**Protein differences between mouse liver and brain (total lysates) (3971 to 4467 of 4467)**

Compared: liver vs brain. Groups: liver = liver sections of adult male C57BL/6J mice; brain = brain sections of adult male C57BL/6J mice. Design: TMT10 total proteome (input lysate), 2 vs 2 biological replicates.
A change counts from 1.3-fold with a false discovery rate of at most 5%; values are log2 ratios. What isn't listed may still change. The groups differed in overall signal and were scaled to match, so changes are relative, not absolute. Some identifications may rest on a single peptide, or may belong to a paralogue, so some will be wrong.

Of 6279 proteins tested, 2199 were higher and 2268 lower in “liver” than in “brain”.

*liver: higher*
Gene name	Protein id	Log2 fold change	q
Gpr155	A2AWR3	+0.6	0.04
Serpinf1	P97298	+0.6	0.03
Tdrd3	Q91W18	+0.6	0.009
Dipk2a	Q3USZ8	+0.6	0.04
Ctr9	Q62018	+0.6	0.009
Rab9	Q0PD48	+0.6	0.006
Plxnb2	B2RXS4	+0.6	0.003
Diaph1	D3Z074	+0.6	0.002
Fkbp5	Q4FJN2	+0.6	0.002
H1-4	P43274	+0.6	0.01
Nxf1	Q99JX7	+0.6	0.005
Commd3	Q63829	+0.6	0.01
Stx18	D3YY98	+0.6	0.04
Washc1	Q8VDD8	+0.6	0.03
Ncbp3	Q8BZR9	+0.6	0.04
Ogfr	Q99PG2	+0.6	0.03
Psap	E9PZ00	+0.6	0.003
Fastkd2	Q922E6	+0.6	0.01
Rexo2	Q9D8S4	+0.6	0.009
Emc8	M0QWP2	+0.6	0.04
Dhx15	O35286	+0.6	0.002
Ptges3	D3Z7C6	+0.6	0.002
Stoml2	Q99JB2	+0.6	0.004
Uap1l1	Q3TW96	+0.6	0.005
Rnf113a2	Q14B01	+0.5	0.03
Slc5a8	Q8BYF6	+0.5	0.03
Hnrnpab	Q544Z3	+0.5	0.008
Psmd1	Q3TXS7	+0.5	0.003
Cstf1	Q99LC2	+0.5	0.004
Smpd4	E9Q1V5	+0.5	0.03
Psma6	Q9QUM9	+0.5	0.004
Grsf1	E9Q179	+0.5	0.01
Eml3	Q8VC03	+0.5	0.006
Bcl2l13	P59017	+0.5	0.004
Pnpt1	Q8K1R3	+0.5	0.004
Sdc4	O35988	+0.5	0.02
Nars2	Q8BGV0	+0.5	0.003
Ears2	Q9CXJ1	+0.5	0.05
Psmb4	P99026	+0.5	0.004
Emc1	Q8C7X2	+0.5	0.004
Pde4dip	Q80YT7	+0.5	0.04
Rsrc1	Q3TGY1	+0.5	0.02
Psmd14	O35593	+0.5	0.002
Mfn1	Q811U4	+0.5	0.004
Eif2b3	B1AUN2	+0.5	0.002
Vamp5	A0A0U1RP87	+0.5	0.04
Qdpr	Q8BVI4	+0.5	0.01
Hacd3	Q8K2C9	+0.5	0.02
Skic2	Q6NZR5	+0.5	0.002
Dcaf5	Q3UV57	+0.5	0.01
Vps35l	D3YW20	+0.5	0.002
Osbpl9	A2A8Z1	+0.5	0.01
Jak1	B1ASP2	+0.5	0.003
Cryzl2	Q3UNZ8	+0.5	0.006
Abcg2	A0A0R4J0B6	+0.5	0.006
Psmc2	P46471	+0.5	0.007
Parp14	Q2EMV9	+0.5	0.005
Slc30a10	Q3UVU3	+0.5	0.01
Pus10	Q9D3U0	+0.5	0.03
Rrm1	P07742	+0.5	0.01
Znfx1	Q8R151	+0.5	0.004
Letmd1	Q924L1	+0.5	0.004
Hspa14	Q99M31	+0.5	0.03
Tdrd7	A0A0A0MQD1	+0.5	0.004
Cpped1	Q8BFS6	+0.5	0.01
Lpgat1	E9QL80	+0.5	0.009
Erlin1	Q91X78	+0.5	0.02
Tmf1	B9EKI3	+0.5	0.02
Taco1	Q8K0Z7	+0.5	0.01
Scrib	Q80U72	+0.5	0.005
H1-0	P10922	+0.5	0.03
Tkt	P40142	+0.5	0.008
Fkbp15	Q6P9Q6	+0.5	0.01
Abcf3	Q8K268	+0.5	0.003
Tmx1	Q8VBT0	+0.5	0.03
Ube2l3	P68037	+0.5	0.03
Tmem30a	Q8VEK0	+0.5	0.02
Galns	Q571E4	+0.5	0.01
Ahctf1	Q8CJF7	+0.5	0.004
Mfsd8	A0A0N4SUV8	+0.5	0.04
Rabl3	Q9D4V7	+0.5	0.005
Rcbtb2	E9Q3B1	+0.5	0.02
Hspg2	B1B0C7	+0.5	0.007
Nr3c1	P06537	+0.5	0.03
Smc1a	Q9CU62	+0.5	0.004
Psmb3	Q545G0	+0.5	0.004
Lyplal1	E9QLB2	+0.5	0.04
Srrt	Q99MR6	+0.5	0.003
Mrpl45	Q9D0Q7	+0.5	0.008
Ubxn1	Q922Y1	+0.5	0.05
Cdk9	Q99J95	+0.5	0.05
Acin1	B8JJ92	+0.5	0.01
Celf1	A0A0R4J0T5	+0.5	0.007
Cmpk1	A0A0R4J093	+0.5	0.04
Gpr89	Q8BS95	+0.5	0.05
Osbpl11	G5E8A0	+0.5	0.02
Q91WE4	Q91WE4	+0.5	0.04
Prep	Q543B9	+0.5	0.007
Echdc1	Q9D9V3	+0.5	0.009
Psma1	Q3TS44	+0.5	0.007
Fcho2	F6RG68	+0.5	0.02
Pdxdc1	A0A0R4J034	+0.5	0.004
Ccdc51	Q3URS9	+0.5	0.01
Erp44	Q9D1Q6	+0.5	0.006
Rbm39	Q8VH51	+0.5	0.01
Ecpas	Q6PDI5	+0.5	0.004
Inpp5b	Q8K337	+0.5	0.005
Flii	Q9JJ28	+0.5	0.003
Arf4	P61750	+0.5	0.02
Ctsd	P18242	+0.5	0.01
Actl6a	Q505L1	+0.5	0.007
Pelo	Q80X73	+0.5	0.004
Ppp6r1	Q7TSI3	+0.5	0.02
Ranbp2	Q9ERU9	+0.5	0.004
Prpsap1	B1AT82	+0.5	0.006
Igf2r	Q07113	+0.5	0.009
Gaa	P70699	+0.5	0.005
Rps19	Q9CZX8	+0.5	0.02
Psmc6	P62334	+0.5	0.02
Ints3	A0A0G2JFJ6	+0.5	0.03
Galnt2	Q6PB93	+0.5	0.007
Gsr	P47791	+0.5	0.007
Lars1	Q8BMJ2	+0.5	0.004
Rbbp4	Q60972	+0.5	0.006
Trip12	A0A087WNZ7	+0.5	0.02
Lpcat3	Q91V01	+0.5	0.01
Mgll	D3YYS6	+0.5	0.005
Galk2	Q3U3H5	+0.5	0.006
Arhgap29	A0A0G2JEY0	+0.5	0.02
Mta2	Q9R190	+0.5	0.02
Dis3	Q9CSH3	+0.5	0.004
Ccdc9	D3YW42	+0.5	0.02
Psen2	A0A0R4J1F2	+0.5	0.02
Aimp1	P31230	+0.5	0.007
Akt2	Q3TY95	+0.5	0.01
Fbn1	Q61554	+0.5	0.03
Spon1	Q8VCC9	+0.5	0.05
Usp47	Q8BY87	+0.5	0.007
Mbnl1	A0A0A6YVV8	+0.5	0.01
Anp32b	Q9EST5	+0.5	0.007
Rpp30	O88796	+0.5	0.03
Srsf5	O35326	+0.5	0.02
Col12a1	E9PX70	+0.5	0.03
Hars2	Q99KK9	+0.5	0.01
Rab8a	P55258	+0.4	0.008
Rbm25	B2RY56	+0.4	0.01
Itpr2	Q9Z329	+0.4	0.01
Samd9l	E9PX59	+0.4	0.006
Clic1	Q542F1	+0.4	0.04
Scrn3	Q3TMH2	+0.4	0.009
Larp7	Q05CL8	+0.4	0.01
Pgm2	Q7TSV4	+0.4	0.006
Ahnak	E9Q616	+0.4	0.006
Pitrm1	Q8K411	+0.4	0.007
Glb1	P23780	+0.4	0.04
Metap2	O08663	+0.4	0.01
Mtch2	Q791V5	+0.4	0.007
Ero1a	Q4FK57	+0.4	0.02
Pnkp	G5E8N7	+0.4	0.03
Chd4	E9QAS4	+0.4	0.008
Cox15	Q8BJ03	+0.4	0.01
Herc4	Q6PAV2	+0.4	0.009
Lrba	E9Q3Y4	+0.4	0.007
Nubpl	Q9CWD8	+0.4	0.03
Vps36	Q3TSR1	+0.4	0.008
Acat1	Q8QZT1	+0.4	0.007
Dab2	A0A0R4J104	+0.4	0.04
Paxbp1	P58501	+0.4	0.03
Usp4	A0A0A6YW28	+0.4	0.01
Ufd1	P70362	+0.4	0.03
Tm9sf2	P58021	+0.4	0.007
Tex2	Q6ZPJ0	+0.4	0.008
Nhlrc2	B2RR26	+0.4	0.009
Vcp	Q01853	+0.4	0.01
Tcerg1	Q8CGF7	+0.4	0.007
Smc3	Q1HL32	+0.4	0.009
Slc35b2	Q91ZN5	+0.4	0.03
Msh6	P54276	+0.4	0.03
Ccdc127	E0CYP1	+0.4	0.03
Snx6	Q6P8X1	+0.4	0.02
Dnm2	G3X9G4	+0.4	0.04
Dglucy	E9QMK9	+0.4	0.02
Pard3	A0A0R4J1Y4	+0.4	0.05
Ssrp1	A2AW05	+0.4	0.03
Arap1	Q4LDD4	+0.4	0.04
Csf1r	P09581	+0.4	0.03
Sf3a3	Q58E59	+0.4	0.01
Iqgap1	Q9JKF1	+0.4	0.009
Tmem109	Q3UBX0	+0.4	0.01
Dop1b	Q3UHQ6	+0.4	0.03
Pacsin2	Q3TDA7	+0.4	0.008
Cog6	A0A0R4J0L5	+0.4	0.05
Dhrs7b	Q99J47	+0.4	0.01
Gprc5c	I7HPW4	+0.4	0.05
Nudt19	P11930	+0.4	0.02
Brms1l	Q3U1T3	+0.4	0.03
Ppox	A0A0A6YX50	+0.4	0.04
Itch	Q8C863	+0.4	0.04
Slc16a7	O70451	+0.4	0.02
Sco1	Q5SUC9	+0.4	0.03
Supt16	G3X956	+0.4	0.01
Pfn1	P62962	+0.4	0.03
Psmc1	P62192	+0.4	0.02
Cdkn2aip	Q8BI72	+0.4	0.03
Rars2	Q3U186	+0.4	0.03
Fkbp9	Q9Z247	+0.4	0.04
M6pr	P24668	+0.4	0.01
Hdgf	P51859	+0.4	0.01
Ppt1	O88531	+0.4	0.05
Atxn2	E9QM77	+0.4	0.01
Rufy1	Q8BIJ7	+0.4	0.03
Polr2a	A0A0R4J0V5	+0.4	0.03
Naa15	G3X8Y3	+0.4	0.01
Rnf20	Q5DTM8	+0.4	0.01
Son	H9KV00	+0.4	0.03

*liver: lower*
Gene	Accession	Log2 fold change	q
Wdr82	B2RXQ8	-0.7	0.002
Mpp1	A2AN84	-0.7	0.004
Prmt7	Q922X9	-0.7	0.007
Dtymk	P97930	-0.7	0.007
Snx17	Q8BVL3	-0.7	0.02
Ace2	Q8R0I0	-0.6	0.007
Kiaa0319l	Q8K135	-0.6	0.007
Lnpk	Q7TQ95	-0.6	0.001
Pgam5	A0A0G2JG95	-0.6	0.04
Dennd5a	A0A0R4J1B6	-0.6	0.03
Ccar2	Q8VDP4	-0.6	0.001
Hp1bp3	Q3TEA8	-0.6	0.001
Fto	Q8BGW1	-0.6	0.02
Chmp5	Q9D7S9	-0.6	0.02
Pik3c3	Q6PF93	-0.6	0.001
Nup85	Q8R480	-0.6	0.03
Vps11	Q91W86	-0.6	0.002
Tmem201	A2A8U2	-0.6	0.007
Washc4	Q3UMB9	-0.6	0.002
Sypl1	O09117	-0.6	0.001
Etnk1	A0A0N4SV10	-0.6	0.02
Gys1	Q9Z1E4	-0.6	0.008
Gphn	A0JNY3	-0.6	0.001
Vps8	D3YUP0	-0.6	0.003
Adar	Q99MU3	-0.6	0.004
Macroh2a2	Q8CCK0	-0.6	0.002
Aldoa	P05064	-0.6	0.002
Arvcf	P98203	-0.6	0.002
Usp8	A2AI52	-0.6	0.02
Acvr1	P37172	-0.6	0.04
Sri	Q6P069	-0.6	0.002
Sorcs2	Q9EPR5	-0.6	0.003
Usp9x	P70398	-0.6	0.001
Ankrd13a	F7B209	-0.6	0.02
Adnp	Q9Z103	-0.6	0.004
Crk	Q64010	-0.6	0.005
Polr2h	Q923G2	-0.6	0.009
Sars1	P26638	-0.6	0.001
Ankhd1	E9PUR0	-0.6	0.006
Prmt5	A0A0R4J049	-0.6	0.004
Vti1b	F6UHS3	-0.6	0.02
Sema4b	Q62179	-0.6	0.01
Hnrnpul2	Q00PI9	-0.6	0.001
Glmn	Q8BZM1	-0.6	0.01
Sept2	E9Q3V6	-0.6	0.001
Bckdk	A0A0U1RNL7	-0.6	0.01
Mettl3	A0A0R4J041	-0.6	0.04
Hk2	E9Q5B5	-0.6	0.01
Exoc5	Q3TPX4	-0.6	0.003
Vezt	D3Z4E6	-0.6	0.03
Pip4k2b	Q3UJ95	-0.6	0.003
Ndufv1	D3YUM1	-0.6	0.003
Crkl	A2RS58	-0.6	0.03
Slc5a6	Q5U4D8	-0.6	0.04
Slc6a18	O88576	-0.6	0.02
Ndufa7	Q9Z1P6	-0.6	0.002
Rasa1	E9PYG6	-0.6	0.007
Dmac2l	Q9CRA7	-0.6	0.003
Inf2	E9QLA5	-0.6	0.006
Bcat1	E9Q4K3	-0.6	0.002
Lamtor1	A0A0A6YX02	-0.6	0.003
Lama5	Q61001	-0.6	0.005
Arid1b	E9Q4N6	-0.6	0.02
Cnnm3	Q32NY4	-0.6	0.01
Cacnb1	A0A0R4J194	-0.6	0.02
Sbf2	E9PXF8	-0.6	0.006
AW551984	Q8BGF0	-0.6	0.01
Niban2	Q8R1F1	-0.6	0.004
Galc	P54818	-0.6	0.01
Cyp2s1	D3Z7F1	-0.6	0.03
Tbk1	A1L361	-0.6	0.003
Ube2e2	D3YXD1	-0.6	0.02
Tyw5	A2RSX7	-0.6	0.05
Clip1	D3Z2Z1	-0.6	0.001
Abcd2	Q61285	-0.6	0.01
Atp7a	A2AG68	-0.6	0.008
Mtor	Q9JLN9	-0.6	0.001
Itga6	Q61739	-0.6	0.003
Drap1	D3YY09	-0.6	0.03
Tmem11	Q8BK08	-0.6	0.004
Myh14	K3W4R2	-0.6	0.003
Snx1	Q6NZD2	-0.6	0.005
Mtmr3	B1ATD4	-0.6	0.03
Ndufa9	A0A0R3P9C8	-0.6	0.003
Ube2v1	B7ZBY7	-0.6	0.03
Sparcl1	P70663	-0.6	0.03
Uqcrq	Q9CQ69	-0.6	0.02
Slc25a19	Q9DAM5	-0.6	0.003
Dync1i2	A2BFF5	-0.6	0.003
Ndc1	Q8VCB1	-0.6	0.03
Rabggta	Q9JHK4	-0.6	0.002
Focad	A2AKG8	-0.6	0.03
Hdac11	Q543U1	-0.6	0.005
Armt1	A6H630	-0.6	0.009
Wdr45b	Q9CR39	-0.6	0.02
Gars1	Q9CZD3	-0.6	0.002
Fam210a	Q8BGY7	-0.6	0.009
Ndufs4	E9QPX3	-0.6	0.009
Samm50	Q8BGH2	-0.6	0.002
Tle3	E0CXS2	-0.6	0.03
Pfas	Q5SUR0	-0.6	0.004
Dock10	Q8BZN6	-0.6	0.02
C7	D3YXF5	-0.6	0.05
Vma21	Q78T54	-0.6	0.01
Dag1	Q544G5	-0.6	0.02
Hnrnpl	G5E924	-0.6	0.002
Capzb	P47757	-0.6	0.002
Prmt3	Q922H1	-0.6	0.02
Dock5	B2RY04	-0.6	0.008
Eif4g3	A0A0N4SVL0	-0.6	0.004
Myo9b	E9PWZ6	-0.6	0.002
Arpc4	P59999	-0.6	0.009
Inpp5f	Q8CDA1	-0.6	0.002
Ube4b	Q9ES00	-0.5	0.003
Ndufs6	P52503	-0.5	0.04
Hip1r	Q9JKY5	-0.5	0.002
Cops2	P61202	-0.5	0.004
Uevld	Q3U1V6	-0.5	0.03
Prdx2	Q61171	-0.5	0.006
Uba6	Q8C7R4	-0.5	0.003
Cavin1	O54724	-0.5	0.002
Trip6	B2RS30	-0.5	0.008
Sec24b	Q80ZX0	-0.5	0.007
Rhoa	Q4VAE6	-0.5	0.04
Dpy19l1	A6X919	-0.5	0.04
Snx4	Q91YJ2	-0.5	0.005
Fabp5	Q05816	-0.5	0.006
Osbpl8	B9EJ86	-0.5	0.003
Atg9a	A0A087WP33	-0.5	0.01
Ap1g1	P22892	-0.5	0.002
Emd	O08579	-0.5	0.006
Acap2	Q6ZQK5	-0.5	0.007
Ptpn23	Q6PB44	-0.5	0.003
Serpinb6a	F8WIV2	-0.5	0.004
Hnrnpd	Q60668	-0.5	0.004
Chp1	B0R091	-0.5	0.02
Tmem119	Q8R138	-0.5	0.03
Sos1	Q62245	-0.5	0.007
Usp15	Q8R5H1	-0.5	0.006
Tsc22d2	E9Q7M2	-0.5	0.03
Xpo5	Q924C1	-0.5	0.05
Map3k5	E9PWG9	-0.5	0.007
Ppfia1	B2RXQ2	-0.5	0.02
Actr2	P61161	-0.5	0.004
Actn1	A1BN54	-0.5	0.02
Pik3ca	D3YY41	-0.5	0.05
Cmtm4	Q8CJ61	-0.5	0.008
Ppp1r12a	Q9DBR7	-0.5	0.002
Nedd4l	E9PXB7	-0.5	0.003
Adss	B9EIE9	-0.5	0.004
Gapdh	A0A0A0MQF6	-0.5	0.02
Rab1b	Q0PD66	-0.5	0.003
Exoc7	A2AAN0	-0.5	0.006
Hnrnpll	Q921F4	-0.5	0.007
Timm9	Q9WV98	-0.5	0.04
Nsfl1c	A2AT02	-0.5	0.005
Trappc13	J3QNW4	-0.5	0.04
Trappc8	E9PWG2	-0.5	0.003
Ddx17	Q3U741	-0.5	0.003
Elp3	Q9CZX0	-0.5	0.009
Ptk7	Q8BKG3	-0.5	0.01
Zfr	O88532	-0.5	0.008
Csnk2b	G3UXG7	-0.5	0.008
Ppm1a	P49443	-0.5	0.004
Txndc9	A0A0A6YVV3	-0.5	0.02
Phka2	A2AHQ7	-0.5	0.004
Lars2	Q8VDC0	-0.5	0.008
Hspa8	P63017	-0.5	0.004
Mib2	Q8R516	-0.5	0.05
Ralb	Q9JIW9	-0.5	0.01
Akr1b10	G5E895	-0.5	0.03
Slc25a23	Q6GQS1	-0.5	0.007
Tmem192	Q9CXT7	-0.5	0.03
Pnkd	Q69ZP3	-0.5	0.04
Exoc4	O35382	-0.5	0.008
Arl6ip5	Q8R5J9	-0.5	0.03
Get3	O54984	-0.5	0.008
Grk6	O70293	-0.5	0.03
Ndufaf2	Q59J78	-0.5	0.009
Ipo11	Q8K2V6	-0.5	0.03
Dmd	P11531	-0.5	0.02
Trnt1	Q8K1J6	-0.5	0.004
Edf1	Q9JMG1	-0.5	0.03
Ppp1r21	Q3TDD9	-0.5	0.005
Tpi1	P17751	-0.5	0.004
Lman2l	D3Z4P2	-0.5	0.02
Dab2ip	A2AUX3	-0.5	0.04
Tln2	E9PUM4	-0.5	0.004
March5	A0A0R4J1H0	-0.5	0.03
Eno1	P17182	-0.5	0.01
Cc2d1b	F6XC25	-0.5	0.03
Ndufa6	Q9CQZ5	-0.5	0.005
Ndufb4	Q9CQC7	-0.5	0.008
Drg2	Q9QXB9	-0.5	0.007
Ube3c	Q80U95	-0.5	0.02
Mtpn	P62774	-0.5	0.04
Fam213a	Q3U125	-0.5	0.004
Cbl	A0A0U1RQ85	-0.5	0.04
Rab22a	P35285	-0.5	0.05
Rbm12	Q8R4X3	-0.5	0.01
Ptp4a1	B9EKL6	-0.5	0.04
Wdr13	Q32P16	-0.5	0.009
Mtnd4	P03911	-0.5	0.007
Ston2	Q8BZ60	-0.5	0.02
Acss1	Q569W4	-0.5	0.02
Cav1	P49817	-0.5	0.02
Mob2	Q8VI63	-0.5	0.008
Anapc2	Q8BZQ7	-0.5	0.01
Mdh2	P08249	-0.5	0.03
Abhd4	A0A0G2JEC8	-0.5	0.04
Znf22	Q9ERU3	-0.5	0.04
Ddah1	Q9CWS0	-0.5	0.02
Kpnb1	P70168	-0.5	0.005
Wwp1	Q8BZZ3	-0.5	0.04
Trrap	E9PWT1	-0.5	0.01
Elp1	Q7TT37	-0.5	0.004
Mios	Q8VE19	-0.5	0.03
Lrrk2	Q5S006	-0.5	0.03
Snx14	G3UX33	-0.5	0.01
Paip1	D3Z3J6	-0.5	0.01
Ndufa5	Q9CPP6	-0.5	0.02
Nceh1	Q8BLF1	-0.5	0.03
Slk	O54988	-0.5	0.005
Wdr26	E0CYH4	-0.5	0.02
Rhot1	Q8BG51	-0.4	0.008
Sfpq	Q8VIJ6	-0.4	0.007
Cox6c	Q9CPQ1	-0.4	0.01
Rab11b	P46638	-0.4	0.006
Rabgap1l	A6H6A9	-0.4	0.01
Rdh14	Q9ERI6	-0.4	0.02
Vps29	D3YYD5	-0.4	0.009
Cpsf7	Q8BTV2	-0.4	0.02
Ktn1	A0A087WNW3	-0.4	0.005
Tmem106b	Q80X71	-0.4	0.03
Trappc12	Q8K2L8	-0.4	0.007
Xpnpep1	Q3UE92	-0.4	0.006
Rab5c	P35278	-0.4	0.007
Exoc6	Q3U9D6	-0.4	0.04
Ndufa10	Q99LC3	-0.4	0.02
Arfgef2	A2A5R2	-0.4	0.006
Dock1	Q8BUR4	-0.4	0.006
Ublcp1	Q8BGR9	-0.4	0.01
Chid1	A0A0R4J242	-0.4	0.01
Vac14	Q80WQ2	-0.4	0.009
Ndufb5	D3Z568	-0.4	0.01
Huwe1	A2AFQ0	-0.4	0.006
Ferry3	Q91YN0	-0.4	0.04
Mapk9	Q9WTU6	-0.4	0.02
Sumo1	A0A087WRQ4	-0.4	0.04
Aaas	P58742	-0.4	0.04
Actr3	Q3ULF7	-0.4	0.02
Mpdz	D3YUX2	-0.4	0.02
Cfl2	P45591	-0.4	0.02
Cops3	O88543	-0.4	0.01
Ddx19b	Q8BZY3	-0.4	0.05
Sae1	Q9R1T2	-0.4	0.02
Purb	O35295	-0.4	0.009
Ipo9	E9QKZ2	-0.4	0.02
Kidins220	E9Q9B7	-0.4	0.02
Cox7c	P17665	-0.4	0.007
Vps35	Q3TRJ1	-0.4	0.01
Gemin5	A2AFQ9	-0.4	0.04
Akr1c21	Q91WR5	-0.4	0.02
Hdac6	Q9Z2V5	-0.4	0.01
Gabarapl1	Q8R3R8	-0.4	0.03
Zdhhc5	Q8VDZ4	-0.4	0.02
Gmps	B2RRH9	-0.4	0.01
Ric8a	Q3TIR3	-0.4	0.01
Serinc3	Q9QZI9	-0.4	0.03
Cul2	Q9D4H8	-0.4	0.009
Fn3krp	Q8K274	-0.4	0.008
Tbc1d17	Q8BYH7	-0.4	0.01
Cmpk2	Q3U5Q7	-0.4	0.01
Ewsr1	Q5SUS9	-0.4	0.03
Afg3l2	Q8JZQ2	-0.4	0.01
Nme1	P15532	-0.4	0.02
Gpx4	F7A8H6	-0.4	0.01
Ggt1	F6WUX1	-0.4	0.01
Ap1m1	P35585	-0.4	0.02
Ube3a	O08759	-0.4	0.02
Plekha6	A0A087WRB7	-0.4	0.04
Lasp1	A2A6H0	-0.4	0.02